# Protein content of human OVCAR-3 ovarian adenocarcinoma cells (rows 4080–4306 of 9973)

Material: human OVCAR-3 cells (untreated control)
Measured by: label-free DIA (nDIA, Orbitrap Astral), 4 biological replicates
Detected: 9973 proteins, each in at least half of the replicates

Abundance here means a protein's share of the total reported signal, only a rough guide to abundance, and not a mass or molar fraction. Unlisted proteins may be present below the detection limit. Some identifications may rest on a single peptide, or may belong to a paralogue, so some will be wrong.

| gene name | share (ppm) | seen in |
| --- | --- | --- |
| SLIT1 | 27 | 4/4 |
| COG5 | 27 | 4/4 |
| PHF14 | 27 | 4/4 |
| SMG8 | 27 | 4/4 |
| TRAPPC1 | 27 | 4/4 |
| NEDD4L | 27 | 4/4 |
| HLA-B | 27 | 4/4 |
| PRKCD | 27 | 4/4 |
| MRC2 | 27 | 4/4 |
| WAPL | 27 | 4/4 |
| THNSL1 | 27 | 4/4 |
| DOCK1 | 27 | 4/4 |
| CNOT11 | 27 | 4/4 |
| PRSS8 | 27 | 4/4 |
| EXOSC7 | 27 | 4/4 |
| NQO2 | 27 | 4/4 |
| PDXP | 27 | 4/4 |
| ERCC6 | 27 | 4/4 |
| ARRB1 | 27 | 4/4 |
| TCEAL4 | 27 | 4/4 |
| SCAF11 | 27 | 4/4 |
| THYN1 | 27 | 4/4 |
| NAA35 | 27 | 4/4 |
| ZMYM3 | 27 | 4/4 |
| CLDN1 | 27 | 4/4 |
| PTP4A2 | 27 | 4/4 |
| KNSTRN | 27 | 4/4 |
| ARAF | 27 | 4/4 |
| APLP2 | 27 | 4/4 |
| USP3 | 27 | 4/4 |
| DHODH | 27 | 4/4 |
| ATG5 | 27 | 4/4 |
| PTGR3 | 27 | 4/4 |
| TTC39C | 27 | 4/4 |
| ACSS3 | 27 | 4/4 |
| COQ6 | 27 | 4/4 |
| NDUFB6 | 27 | 4/4 |
| PISD | 27 | 4/4 |
| AKAP13 | 27 | 4/4 |
| CDK8 | 27 | 4/4 |
| MOB1A | 27 | 4/4 |
| WARS2 | 27 | 4/4 |
| THAP11 | 27 | 4/4 |
| QNG1 | 27 | 4/4 |
| RBM6 | 27 | 4/4 |
| CDYL | 27 | 4/4 |
| CETN1 | 27 | 4/4 |
| CMTR1 | 27 | 4/4 |
| NME7 | 27 | 4/4 |
| ATAD2B | 27 | 4/4 |
| TWNK | 27 | 4/4 |
| VPS33A | 27 | 4/4 |
| SMARCD1 | 27 | 4/4 |
| TIMM29 | 27 | 4/4 |
| GNL3L | 27 | 4/4 |
| CDC40 | 27 | 4/4 |
| REEP4 | 27 | 4/4 |
| FNTB | 27 | 4/4 |
| DHTKD1 | 27 | 4/4 |
| GXYLT1 | 27 | 4/4 |
| NOD1 | 27 | 3/4 |
| TRHDE | 27 | 4/4 |
| KIF20A | 27 | 4/4 |
| ECD | 27 | 4/4 |
| PIP4P1 | 27 | 4/4 |
| CCDC137 | 27 | 4/4 |
| CASKIN2 | 27 | 4/4 |
| TONSL | 27 | 4/4 |
| SCO2 | 27 | 4/4 |
| MTX1 | 27 | 4/4 |
| PDCL | 27 | 4/4 |
| INTS9 | 27 | 4/4 |
| DHX37 | 27 | 4/4 |
| CUSTOS | 27 | 4/4 |
| HOOK3 | 27 | 4/4 |
| NCOR2 | 27 | 4/4 |
| LHPP | 27 | 4/4 |
| FBXL6 | 27 | 4/4 |
| MPHOSPH8 | 27 | 4/4 |
| TARS2 | 27 | 4/4 |
| NGDN | 27 | 4/4 |
| MT-ND5 | 27 | 4/4 |
| MORC3 | 26 | 4/4 |
| CHD7 | 26 | 4/4 |
| RABGAP1L | 26 | 4/4 |
| CCNB1 | 26 | 4/4 |
| AASS | 26 | 4/4 |
| AKAP8 | 26 | 4/4 |
| TMT1A | 26 | 4/4 |
| ITGAE | 26 | 4/4 |
| COG2 | 26 | 4/4 |
| PPIL2 | 26 | 4/4 |
| CANT1 | 26 | 4/4 |
| RBM15B | 26 | 4/4 |
| COG1 | 26 | 4/4 |
| SORL1 | 26 | 4/4 |
| ABLIM1 | 26 | 4/4 |
| MPG | 26 | 4/4 |
| STX16 | 26 | 4/4 |
| UBE2G1 | 26 | 4/4 |
| ZMYM2 | 26 | 4/4 |
| POLG2 | 26 | 4/4 |
| ARIH1 | 26 | 4/4 |
| CREB1 | 26 | 4/4 |
| TP53I11 | 26 | 4/4 |
| LLPH | 26 | 4/4 |
| FBXO7 | 26 | 4/4 |
| GINS2 | 26 | 4/4 |
| BCAR1 | 26 | 4/4 |
| RTL8A | 26 | 4/4 |
| ARHGEF7 | 26 | 4/4 |
| ZNG1A | 26 | 4/4 |
| STK25 | 26 | 4/4 |
| SLC38A1 | 26 | 4/4 |
| EXD2 | 26 | 4/4 |
| HELZ2 | 26 | 4/4 |
| NECAP1 | 26 | 4/4 |
| DIAPH2 | 26 | 4/4 |
| VPS13A | 26 | 4/4 |
| TELO2 | 26 | 4/4 |
| PI4K2A | 26 | 4/4 |
| OSBPL8 | 26 | 4/4 |
| LYSMD2 | 26 | 4/4 |
| QRSL1 | 26 | 4/4 |
| DMAC2L | 26 | 4/4 |
| CENPS | 26 | 4/4 |
| GDF15 | 26 | 4/4 |
| IQGAP3 | 26 | 4/4 |
| PTPRF | 26 | 4/4 |
| KIF15 | 26 | 4/4 |
| CHID1 | 26 | 4/4 |
| RNF2 | 26 | 4/4 |
| CDC20 | 26 | 4/4 |
| SMG1 | 26 | 4/4 |
| UCKL1 | 26 | 4/4 |
| EHHADH | 26 | 4/4 |
| PTAR1 | 26 | 4/4 |
| PXMP4 | 26 | 4/4 |
| ICAM1 | 26 | 4/4 |
| PRR36 | 26 | 4/4 |
| ATRX | 26 | 4/4 |
| AVL9 | 26 | 4/4 |
| STRN4 | 26 | 4/4 |
| ZNF687 | 26 | 4/4 |
| MVB12A | 26 | 4/4 |
| TERF2IP | 26 | 4/4 |
| PTPRG | 26 | 4/4 |
| SUN2 | 26 | 4/4 |
| KAT7 | 26 | 4/4 |
| GABARAPL2 | 26 | 4/4 |
| PALMD | 26 | 4/4 |
| GTF2A2 | 26 | 4/4 |
| TRAPPC2L | 26 | 4/4 |
| SDCBP | 26 | 4/4 |
| NEPRO | 26 | 4/4 |
| BICD2 | 26 | 4/4 |
| MRPL30 | 26 | 4/4 |
| MAP3K20 | 26 | 4/4 |
| HIP1 | 26 | 4/4 |
| SNX8 | 26 | 4/4 |
| PPP4R2 | 26 | 4/4 |
| FIGNL1 | 26 | 4/4 |
| CAPS | 26 | 4/4 |
| ARHGEF17 | 26 | 4/4 |
| CTDSPL2 | 26 | 4/4 |
| TACC3 | 26 | 4/4 |
| SAP130 | 25 | 4/4 |
| EGLN1 | 25 | 4/4 |
| INTS5 | 25 | 4/4 |
| DDX51 | 25 | 4/4 |
| GAN | 25 | 4/4 |
| LYRM4 | 25 | 4/4 |
| MRPL55 | 25 | 4/4 |
| ABR | 25 | 4/4 |
| PALM2AKAP2 | 25 | 4/4 |
| SPEN | 25 | 4/4 |
| SPC25 | 25 | 4/4 |
| FAM241B | 25 | 4/4 |
| DNAJC16 | 25 | 4/4 |
| DHRS11 | 25 | 4/4 |
| TOR1B | 25 | 4/4 |
| CFAP298 | 25 | 4/4 |
| PHF23 | 25 | 4/4 |
| BCL10 | 25 | 4/4 |
| GLRX | 25 | 4/4 |
| ECSIT | 25 | 4/4 |
| HMBS | 25 | 4/4 |
| DENND4C | 25 | 4/4 |
| LENG8 | 25 | 4/4 |
| MTIF2 | 25 | 4/4 |
| ST14 | 25 | 4/4 |
| SFXN2 | 25 | 4/4 |
| USP22 | 25 | 4/4 |
| FHOD1 | 25 | 4/4 |
| FBN2 | 25 | 4/4 |
| NOTCH2 | 25 | 4/4 |
| SOS1 | 25 | 4/4 |
| GTF2E2 | 25 | 4/4 |
| SMAD3 | 25 | 4/4 |
| EPN1 | 25 | 4/4 |
| CBLB | 25 | 4/4 |
| ICMT | 25 | 4/4 |
| RPP40 | 25 | 4/4 |
| LENG1 | 25 | 4/4 |
| MOB2 | 25 | 4/4 |
| PCCB | 25 | 4/4 |
| ME3 | 25 | 4/4 |
| MRPL35 | 25 | 4/4 |
| SYVN1 | 25 | 4/4 |
| TUBGCP4 | 25 | 4/4 |
| RBMX2 | 25 | 4/4 |
| TMEM192 | 25 | 4/4 |
| WASHC2A | 25 | 4/4 |
| UBE2Q1 | 25 | 4/4 |
| IBA57 | 25 | 4/4 |
| POLR2I | 25 | 4/4 |
| DDX20 | 25 | 4/4 |
| SNX18 | 25 | 4/4 |
| RAD18 | 25 | 4/4 |
| PRKAA2 | 25 | 4/4 |
| SSBP3 | 25 | 4/4 |
| BDH2 | 25 | 4/4 |
| MED4 | 25 | 4/4 |
| ANAPC2 | 25 | 4/4 |
| COMMD5 | 25 | 4/4 |
| MX1 | 25 | 4/4 |
| PPFIA1 | 25 | 4/4 |